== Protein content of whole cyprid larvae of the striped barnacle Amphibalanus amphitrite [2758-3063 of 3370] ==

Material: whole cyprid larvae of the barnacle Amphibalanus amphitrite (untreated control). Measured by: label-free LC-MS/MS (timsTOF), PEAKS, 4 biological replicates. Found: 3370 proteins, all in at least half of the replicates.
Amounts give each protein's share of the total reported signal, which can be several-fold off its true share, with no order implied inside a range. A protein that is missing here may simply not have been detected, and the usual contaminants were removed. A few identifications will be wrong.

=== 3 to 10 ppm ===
Gene or accession	Protein name
XP_043188270.1	histone-arginine methyltransferase CARMER-like
XP_043188927.1	arf-GAP with coiled-coil ANK repeat and PH domain-containing protein 2-like
XP_043189311.1	RNA cytidine acetyltransferase-like
XP_043189612.1	alpha-2-macroglobulin receptor-associated protein-like partial
XP_043189874.1	eukaryotic translation initiation factor 2D-like isoform X1
XP_043190061.1	apolipoprotein D-like
XP_043190147.1	NAD kinase-like isoform X3
XP_043190383.1	mucin-17-like isoform X1
XP_043191175.1	uncharacterized protein LOC122364642 isoform X2
XP_043191287.1	retinol dehydrogenase 12-like isoform X2
XP_043191726.1	lachesin-like
XP_043192017.1	oxysterol-binding protein-related protein 9-like isoform X2
XP_043192478.1	U4/U6 small nuclear ribonucleoprotein Prp4-like
XP_043192688.1	WD repeat-containing protein 37-like isoform X2
XP_043192732.1	U4/U6.U5 tri-snRNP-associated protein 1-like
XP_043193563.1	WD40 repeat-containing protein SMU1-like
XP_043193929.1	heme oxygenase-like
XP_043194316.1	uncharacterized protein LOC122366295
XP_043194896.1	phytanoyl-CoA dioxygenase peroxisomal-like isoform X2
XP_043195429.1	nuclear pore complex protein Nup50-like
XP_043195547.1	surfeit locus protein 4 homolog
XP_043195691.1	vacuolar protein sorting-associated protein 13-like
XP_043195837.1	FGFR1 oncogene partner 2 homolog
XP_043196581.1	RNA-binding protein PNO1-like
XP_043197392.1	guanine nucleotide-binding protein-like 3 homolog
XP_043197470.1	disks large homolog 1-like isoform X4
XP_043197572.1	uncharacterized protein LOC122368041
XP_043197711.1	uncharacterized protein LOC122368120
XP_043199232.1	hornerin-like isoform X2
XP_043199438.1	basic proline-rich protein-like isoform X2
XP_043199445.1	vinculin-like isoform X6
XP_043199462.1	splicing factor 3B subunit 2-like isoform X2
XP_043200786.1	probable imidazolonepropionase
XP_043201057.1	WD repeat-containing protein 5 isoform X2
XP_043201287.1	acidic mammalian chitinase-like
XP_043201415.1	oxysterol-binding protein-related protein 8-like isoform X14
XP_043201481.1	tRNA (adenine(58)-N(1))-methyltransferase non-catalytic subunit TRM6-like
XP_043201949.1	TOM1-like protein 2 isoform X4
XP_043202415.1	exosome component 10-like
XP_043202466.1	leukotriene A-4 hydrolase-like
XP_043202845.1	alpha-methylacyl-CoA racemase-like isoform X3
XP_043203133.1	poly(A)-specific ribonuclease PARN-like
XP_043204651.1	lipid droplet-associated hydrolase-like isoform X1
XP_043204652.1	lipid droplet-associated hydrolase-like isoform X2
XP_043204653.1	lipid droplet-associated hydrolase-like isoform X2
XP_043204654.1	lipid droplet-associated hydrolase-like isoform X3
XP_043204655.1	lipid droplet-associated hydrolase-like isoform X3
XP_043205218.1	G protein-coupled receptor kinase 1-like
XP_043205368.1	fructose-bisphosphate aldolase-like isoform X2
XP_043205414.1	tyrosine--tRNA ligase mitochondrial-like isoform X1
XP_043205584.1	cubilin-like
XP_043205913.1	splicing factor 3B subunit 2-like isoform X2
XP_043206912.1	hydroxyacyl-coenzyme A dehydrogenase mitochondrial-like
XP_043207018.1	arf-GAP with coiled-coil ANK repeat and PH domain-containing protein 2-like partial
XP_043207556.1	histone PARylation factor 1-like
XP_043207672.1	ornithine aminotransferase mitochondrial-like isoform X1
XP_043207792.1	nitric oxide synthase-interacting protein-like
XP_043207858.1	ornithine aminotransferase mitochondrial-like
XP_043208018.1	collagen alpha-1(I) chain-like
XP_043208799.1	mitochondrial import receptor subunit TOM22 homolog
XP_043209166.1	trypsin-1-like
XP_043209995.1	eukaryotic elongation factor 2 kinase-like isoform X2
XP_043210434.1	protein couch potato-like isoform X1
XP_043210606.1	TBC1 domain family member 17-like
XP_043210901.1	calcium/calmodulin-dependent protein kinase type II alpha chain-like isoform X31
XP_043212473.1	prostatic acid phosphatase-like
XP_043212492.1	histone H3
XP_043212802.1	polyribonucleotide nucleotidyltransferase 1 mitochondrial-like
XP_043212956.1	polyunsaturated fatty acid lipoxygenase ALOX15B-like
XP_043213085.1	COP9 signalosome complex subunit 7a-like
XP_043213475.1	protein ROP-like
XP_043214005.1	acetyl-coenzyme A synthetase cytoplasmic-like
XP_043214754.1	unconventional myosin IC-like
XP_043215507.1	echinoderm microtubule-associated protein-like 2 isoform X5
XP_043216145.1	tyrosine-protein phosphatase non-receptor type 9-like
XP_043216380.1	prolow-density lipoprotein receptor-related protein 1-like
XP_043216419.1	dnaJ homolog subfamily C member 7-like
XP_043216840.1	prenylcysteine oxidase-like
XP_043216847.1	prenylcysteine oxidase-like
XP_043217469.1	uncharacterized protein LOC122379375
XP_043217537.1	peroxisomal biogenesis factor 3-like
XP_043217826.1	replication factor C subunit 2-like
XP_043218257.1	uncharacterized protein LOC122379812
XP_043218511.1	presequence protease mitochondrial-like
XP_043218954.1	hexokinase type 2-like isoform X3
XP_043218965.1	cytosolic iron-sulfur assembly component 3-like
XP_043218990.1	nucleolar protein dao-5-like
XP_043219019.1	5-demethoxyubiquinone hydroxylase mitochondrial-like
XP_043219493.1	BAG domain-containing protein Samui-like isoform X1
XP_043219841.1	dihydroorotate dehydrogenase (quinone)-like
XP_043219842.1	dihydroorotate dehydrogenase (quinone)-like
XP_043219843.1	dihydroorotate dehydrogenase (quinone)-like
XP_043220043.1	tyrosine-protein phosphatase non-receptor type 9-like
XP_043221074.1	uncharacterized protein LOC122381217 isoform X1
XP_043221242.1	NADPH:adrenodoxin oxidoreductase mitochondrial-like
XP_043221500.1	aspartyl/asparaginyl beta-hydroxylase-like isoform X3
XP_043221674.1	C-type mannose receptor 2-like
XP_043222336.1	nucleolar protein dao-5-like isoform X3
XP_043222384.1	ankyrin repeat domain-containing protein 13D-like isoform X2
XP_043222627.1	protein RRP5 homolog isoform X2
XP_043223081.1	cubilin-like
XP_043223155.1	zinc finger CCHC domain-containing protein 8 homolog isoform X1
XP_043223832.1	cytosolic 10-formyltetrahydrofolate dehydrogenase-like isoform X2
XP_043224071.1	nuclear pore complex protein Nup50-like
XP_043224136.1	nicotinamide/nicotinic acid mononucleotide adenylyltransferase 3-like isoform X1
XP_043224137.1	nicotinamide/nicotinic acid mononucleotide adenylyltransferase 3-like isoform X2
XP_043224138.1	nicotinamide/nicotinic acid mononucleotide adenylyltransferase 3-like isoform X1
XP_043224139.1	nicotinamide/nicotinic acid mononucleotide adenylyltransferase 3-like isoform X1
XP_043224140.1	nicotinamide/nicotinic acid mononucleotide adenylyltransferase 3-like isoform X1
XP_043224141.1	nicotinamide/nicotinic acid mononucleotide adenylyltransferase 3-like isoform X1
XP_043224142.1	nicotinamide/nicotinic acid mononucleotide adenylyltransferase 3-like isoform X1
XP_043224143.1	nicotinamide/nicotinic acid mononucleotide adenylyltransferase 3-like isoform X1
XP_043224144.1	nicotinamide/nicotinic acid mononucleotide adenylyltransferase 3-like isoform X1
XP_043224145.1	nicotinamide/nicotinic acid mononucleotide adenylyltransferase 1-like isoform X3
XP_043224146.1	nicotinamide/nicotinic acid mononucleotide adenylyltransferase 1-like isoform X3
XP_043224310.1	superoxide dismutase
XP_043225201.1	acetyl-coenzyme A synthetase cytoplasmic-like
XP_043226003.1	serine beta-lactamase-like protein LACTB mitochondrial isoform X2
XP_043226065.1	protein sel-1 homolog 1-like isoform X1
XP_043226066.1	protein sel-1 homolog 1-like isoform X1
XP_043226067.1	protein sel-1 homolog 1-like isoform X2
XP_043226070.1	protein sel-1 homolog 1-like isoform X1
XP_043226071.1	protein sel-1 homolog 1-like isoform X1
XP_043226072.1	protein sel-1 homolog 1-like isoform X1
XP_043226073.1	protein sel-1 homolog 1-like isoform X1
XP_043226074.1	protein sel-1 homolog 1-like isoform X1
XP_043226075.1	protein sel-1 homolog 1-like isoform X1
XP_043226076.1	protein sel-1 homolog 1-like isoform X1
XP_043226077.1	protein sel-1 homolog 1-like isoform X1
XP_043226376.1	serine/threonine-protein kinase mig-15-like isoform X4
XP_043226578.1	uncharacterized protein LOC122383847
XP_043226956.1	gamma-butyrobetaine dioxygenase-like
XP_043227214.1	early endosome antigen 1-like
XP_043227421.1	peroxisomal (S)-2-hydroxy-acid oxidase GLO3-like
XP_043227586.1	probable 2-oxoglutarate dehydrogenase E1 component DHKTD1 mitochondrial
XP_043228091.1	replication protein A 70 kDa DNA-binding subunit-like
XP_043228128.1	exosome complex exonuclease RRP42-like isoform X3
XP_043228620.1	TBC1 domain family member 22B-like isoform X2
XP_043228750.1	uncharacterized protein LOC122384955
XP_043228884.1	uncharacterized protein LOC122385015
XP_043228936.1	atrophin-1-like
XP_043229113.1	collagen alpha-1(III) chain-like
XP_043230338.1	leucine-rich PPR motif-containing protein mitochondrial-like
XP_043230510.1	ceramide transfer protein-like isoform X8
XP_043230678.1	FGFR1 oncogene partner 2 homolog
XP_043232944.1	nuclear receptor coactivator 2-like isoform X4
XP_043233745.1	nicotinamide/nicotinic acid mononucleotide adenylyltransferase 3-like isoform X1
XP_043233746.1	nicotinamide/nicotinic acid mononucleotide adenylyltransferase 3-like isoform X2
XP_043233747.1	nicotinamide/nicotinic acid mononucleotide adenylyltransferase 3-like isoform X3
XP_043233749.1	nicotinamide/nicotinic acid mononucleotide adenylyltransferase 3-like isoform X3
XP_043233750.1	nicotinamide/nicotinic acid mononucleotide adenylyltransferase 3-like isoform X3
XP_043233751.1	nicotinamide/nicotinic acid mononucleotide adenylyltransferase 3-like isoform X3
XP_043233752.1	nicotinamide/nicotinic acid mononucleotide adenylyltransferase 3-like isoform X4
XP_043233753.1	nicotinamide/nicotinic acid mononucleotide adenylyltransferase 3-like isoform X5
XP_043233754.1	nicotinamide/nicotinic acid mononucleotide adenylyltransferase 3-like isoform X4
XP_043233755.1	nicotinamide/nicotinic acid mononucleotide adenylyltransferase 3-like isoform X6
XP_043233756.1	nicotinamide/nicotinic acid mononucleotide adenylyltransferase 3-like isoform X4
XP_043233757.1	nicotinamide/nicotinic acid mononucleotide adenylyltransferase 3-like isoform X4
XP_043233758.1	nicotinamide/nicotinic acid mononucleotide adenylyltransferase 3-like isoform X7
XP_043233903.1	corrinoid adenosyltransferase-like
XP_043234081.1	uncharacterized protein LOC122387726
XP_043234109.1	coronin-1C-like
XP_043236717.1	alkaline phosphatase-like isoform X2
XP_043236772.1	nodal modulator 1-like
XP_043237080.1	histone PARylation factor 1-like
XP_043237905.1	uncharacterized protein LOC122389697
XP_043238039.1	methionine adenosyltransferase 2 subunit beta-like
XP_043238919.1	glutamate synthase
XP_043239106.1	protein KTI12 homolog isoform X2
XP_043239279.1	cytoplasmic dynein 1 intermediate chain-like isoform X1
XP_043239594.1	DNA-directed RNA polymerases I II and III subunit RPABC1-like
XP_043240493.1	lipase 3-like isoform X1
XP_043240588.1	beta-galactosidase-like
XP_043243747.1	coiled-coil domain-containing protein 43-like
XP_043243920.1	ubiquitin carboxyl-terminal hydrolase 5-like
XP_043244373.1	uncharacterized protein LOC122392996
XP_043244855.1	rho guanine nucleotide exchange factor 7-like isoform X2
XP_043244891.1	fasciclin-2-like isoform X2
XP_043245085.1	uncharacterized protein LOC122393270
XP_043245369.1	tRNA (adenine(58)-N(1))-methyltransferase non-catalytic subunit TRM6-like isoform X2
XP_043245875.1	methionine aminopeptidase 1-like
XP_043247477.1	glycerol-3-phosphate dehydrogenase mitochondrial-like isoform X2
XP_043247524.1	NAD(P)H pyrophosphatase NUDT13 mitochondrial-like
XP_043247539.1	uncharacterized protein LOC122394614 isoform X2

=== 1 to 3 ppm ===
Gene or accession	Protein name
XP_043188548.1	protein unc-119 homolog B-like
XP_043188549.1	protein unc-119 homolog B-like
XP_043188550.1	protein unc-119 homolog B-like
XP_043188551.1	protein unc-119 homolog B-like
XP_043189081.1	serine/threonine-protein kinase D1-like isoform X2
XP_043189401.1	eIF-2-alpha kinase activator GCN1-like isoform X7
XP_043190450.1	succinate--hydroxymethylglutarate CoA-transferase-like isoform X1
XP_043190710.1	distal membrane-arm assembly complex protein 2-like isoform X1
XP_043191222.1	low-density lipoprotein receptor-related protein 2-like isoform X1
XP_043191276.1	uncharacterized protein LOC122364699
XP_043193084.1	uncharacterized protein LOC122365710
XP_043193407.1	ubiquitin carboxyl-terminal hydrolase MINDY-3 homolog isoform X2
XP_043193919.1	prisilkin-39-like isoform X1
XP_043195809.1	serine/arginine repetitive matrix protein 2-like
XP_043196009.1	steroid receptor RNA activator 1-like
XP_043196485.1	myosin heavy chain muscle-like isoform X9
XP_043197278.1	pre-mRNA-processing-splicing factor 8
XP_043197925.1	twinfilin-1-like
XP_043197975.1	thioredoxin-related transmembrane protein 1-like
XP_043198084.1	angiotensin-converting enzyme-like
XP_043199173.1	uncharacterized protein LOC122368917
XP_043200294.1	myosin heavy chain muscle-like isoform X16
XP_043201827.1	aminopeptidase N-like isoform X2
XP_043201834.1	MKI67 FHA domain-interacting nucleolar phosphoprotein-like
XP_043202307.1	heterogeneous nuclear ribonucleoprotein L-like isoform X2
XP_043202447.1	uncharacterized protein LOC122370689 isoform X1
XP_043202452.1	uncharacterized protein LOC122370689 isoform X5
XP_043202453.1	uncharacterized protein LOC122370689 isoform X6
XP_043202455.1	uncharacterized protein LOC122370689 isoform X8
XP_043202817.1	lysosomal acid glucosylceramidase-like isoform X1
XP_043202818.1	lysosomal acid glucosylceramidase-like isoform X2
XP_043203389.1	protein unc-119 homolog B-like
XP_043203446.1	troponin I-like isoform X9
XP_043204361.1	uncharacterized protein LOC122371764
XP_043205183.1	cullin-associated NEDD8-dissociated protein 1-like
XP_043205201.1	coagulation factor X-like
XP_043205225.1	cullin-associated NEDD8-dissociated protein 1-like
XP_043205858.1	ADP-ribosylation factor-like protein 8B-A
XP_043206195.1	uncharacterized transmembrane protein DDB_G0289901-like isoform X2
XP_043206780.1	dipeptidyl peptidase 9-like isoform X1
XP_043206861.1	sorting nexin-32-like isoform X2
XP_043208119.1	isatin hydrolase-like isoform X1
XP_043208123.1	isatin hydrolase-like isoform X1
XP_043208127.1	isatin hydrolase-like isoform X1
XP_043208134.1	isatin hydrolase-like isoform X2
XP_043208143.1	isatin hydrolase-like isoform X3
XP_043208512.1	1-phosphatidylinositol 4 5-bisphosphate phosphodiesterase gamma-1-like
XP_043208883.1	mitochondrial dicarboxylate carrier-like isoform X2
XP_043209217.1	serine/arginine-rich splicing factor 2-like
XP_043209508.1	zinc finger protein ZPR1-like
XP_043209728.1	tether containing UBX domain for GLUT4-like
XP_043210467.1	threonine synthase-like 2
XP_043210486.1	serine/threonine-protein kinase PAK mbt-like
XP_043212139.1	protein transport protein Sec31A-like
XP_043212442.1	leukotriene A-4 hydrolase-like
XP_043212686.1	inositol-trisphosphate 3-kinase A-like
XP_043213024.1	ubiquitin-conjugating enzyme E2 Q2-like
XP_043213484.1	replication factor C subunit 1-like isoform X2
XP_043214228.1	LIM and senescent cell antigen-like-containing domain protein 1 isoform X4
XP_043216269.1	RNA pseudouridylate synthase domain-containing protein 2-like isoform X1
XP_043216271.1	RNA pseudouridylate synthase domain-containing protein 2-like isoform X2
XP_043216272.1	RNA pseudouridylate synthase domain-containing protein 2-like isoform X3
XP_043219940.1	acid phosphatase type 7-like isoform X2
XP_043220159.1	mucin-5AC-like isoform X2
XP_043220218.1	inositol-trisphosphate 3-kinase B-like
XP_043222258.1	protein N-terminal glutamine amidohydrolase-like
XP_043222514.1	aminopeptidase N-like
XP_043222615.1	allantoicase-like isoform X4
XP_043223696.1	solute carrier family 12 member 3-like isoform X1
XP_043224909.1	tRNA pseudouridine synthase A-like
XP_043225151.1	RNA pseudouridylate synthase domain-containing protein 2-like
XP_043225886.1	myotubularin-related protein 9-like isoform X2
XP_043226064.1	sortilin-related receptor-like
XP_043226256.1	lysosomal acid glucosylceramidase-like
XP_043228015.1	CD109 antigen-like isoform X2
XP_043229524.1	exosome complex component RRP4-like
XP_043229844.1	synaptotagmin 1-like isoform X6
XP_043229857.1	malonyl-CoA decarboxylase mitochondrial-like isoform X4
XP_043230327.1	patj homolog isoform X1
XP_043230370.1	lachesin-like
XP_043230616.1	uncharacterized protein LOC122385952 isoform X1
XP_043230622.1	uncharacterized protein LOC122385952 isoform X1
XP_043230632.1	uncharacterized protein LOC122385952 isoform X2
XP_043231362.1	hillarin-like
XP_043232805.1	cell surface hyaluronidase-like
XP_043232968.1	85/88 kDa calcium-independent phospholipase A2-like
XP_043232969.1	85/88 kDa calcium-independent phospholipase A2-like
XP_043232970.1	85/88 kDa calcium-independent phospholipase A2-like
XP_043232971.1	85/88 kDa calcium-independent phospholipase A2-like
XP_043232972.1	85/88 kDa calcium-independent phospholipase A2-like
XP_043234628.1	cytochrome P450 3A31-like
XP_043234840.1	snake venom 5'-nucleotidase-like isoform X1
XP_043235300.1	transcription initiation factor TFIID subunit 4-like isoform X4
XP_043236033.1	NADH dehydrogenase (ubiquinone) complex I assembly factor 6-like
XP_043236142.1	lysosomal acid glucosylceramidase-like
XP_043236572.1	peroxisomal multifunctional enzyme type 2-like isoform X2
XP_043236851.1	exosome complex component RRP4-like isoform X3
XP_043236869.1	metaxin-1-like
XP_043236931.1	paired amphipathic helix protein Sin3b-like isoform X2
XP_043237324.1	OCIA domain-containing protein 1-like
XP_043237739.1	phosphoglucomutase-2-like
XP_043237852.1	spondin-1-like
XP_043237986.1	eEF1A lysine and N-terminal methyltransferase-like
XP_043238743.1	serine-arginine protein 55-like isoform X5
XP_043238922.1	glutamate synthase
XP_043239369.1	cytoplasmic dynein 1 intermediate chain-like isoform X8
XP_043239447.1	mitochondrial amidoxime-reducing component 1-like
XP_043240272.1	uncharacterized protein LOC122390897 isoform X2
XP_043240640.1	TIP41-like protein
XP_043241483.1	ubiquitin domain-containing protein UBFD1-like
XP_043241832.1	protein numb-like isoform X3
XP_043243128.1	threonine synthase-like 2
XP_043244428.1	pyruvate dehydrogenase [acetyl-transferring]-phosphatase 1 mitochondrial-like isoform X1
XP_043244437.1	pyruvate dehydrogenase [acetyl-transferring]-phosphatase 1 mitochondrial-like isoform X1
XP_043244447.1	pyruvate dehydrogenase [acetyl-transferring]-phosphatase 1 mitochondrial-like isoform X2
XP_043245191.1	dipeptidyl peptidase 9-like
XP_043245192.1	dipeptidyl peptidase 9-like
XP_043245193.1	dipeptidyl peptidase 9-like
XP_043245517.1	probable protein phosphatase 2C T23F11.1
XP_043245906.1	serine-arginine protein 55-like isoform X4
XP_043245908.1	serine-arginine protein 55-like isoform X6
XP_043247154.1	peptidyl-prolyl cis-trans isomerase-like 1